**Danio rerio aars (Alanine--tRNA ligase)**

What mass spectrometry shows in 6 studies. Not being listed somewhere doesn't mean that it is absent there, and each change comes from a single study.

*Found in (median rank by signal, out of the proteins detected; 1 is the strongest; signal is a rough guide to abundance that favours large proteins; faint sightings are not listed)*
- embryo — rank 560 of 7700 (1 study)
- larva — rank 500 of 3700 (2 studies, 500 to 510)
- atrium — rank 710 of 5300 (1 study)
- ventricle — rank 970 of 5000 (1 study)
- endothelial cells — rank 660 of 2000 (1 study)
- larval trunk — rank 1400 of 5700 (1 study)

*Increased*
- deyolked whole zebrafish larvae; eif2b3 knockout vs wild type: 1.5-fold (n=3)